== Perfusate metabolites after 4 h normothermic perfusion of cold-stored versus non-stored pig kidneys ==

Pig kidneys were perfused at body temperature with the animal's own whole blood for four hours, and the perfusate was sampled over time. Before perfusion, one set of kidneys was stored for 22 hours on ice in IGL-1, a clinical cold-storage solution. Controls were flushed with cold IGL-1 and perfused at once. Cold storage mimics the routine preservation of deceased-donor kidneys.

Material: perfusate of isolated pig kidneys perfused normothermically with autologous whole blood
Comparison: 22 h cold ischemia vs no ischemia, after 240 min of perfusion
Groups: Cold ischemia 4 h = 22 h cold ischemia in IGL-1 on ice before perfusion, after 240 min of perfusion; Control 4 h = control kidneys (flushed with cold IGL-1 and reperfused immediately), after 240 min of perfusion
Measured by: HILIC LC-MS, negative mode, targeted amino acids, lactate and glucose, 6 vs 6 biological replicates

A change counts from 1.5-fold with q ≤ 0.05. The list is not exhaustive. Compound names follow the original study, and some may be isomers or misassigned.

Of 20 compounds compared, 1 was higher and 7 lower in “Cold ischemia 4 h” than in “Control 4 h”.

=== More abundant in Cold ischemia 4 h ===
Lactic acid; 2×, 6/6 agree

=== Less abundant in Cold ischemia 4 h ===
Asparagine; 2.2×, 6/6 agree
Arginine; 2.1×, 6/6 agree
Ornithine; 2.1×, 6/6 agree
Tyrosine; 1.6×, 6/6 agree
Tryptophan; 1.6×, 6/6 agree
Threonine; 1.6×, 5/6 agree
Phenylalanine; 1.5×, 6/6 agree

Perfusate from cold-stored kidneys had more lactate, which points to more glycolytic metabolism. It had less asparagine, arginine, ornithine, the aromatic amino acids and threonine. This may mean these kidneys released fewer amino acids into the perfusate or took up more of them, and these data cannot tell which.